Title: Cer 17:0;O3/22:0

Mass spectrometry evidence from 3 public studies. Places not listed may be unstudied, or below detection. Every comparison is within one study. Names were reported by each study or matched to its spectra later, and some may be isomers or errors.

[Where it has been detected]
• MIA PaCa-2 cells (Homo sapiens)  1 study
• liver (Mus musculus)  1 study
• bone marrow-derived macrophages (Mus musculus)  1 study

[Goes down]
• bone marrow-derived macrophages from mice; LPS plus IFNγ vs untreated: 2.3x (n=4)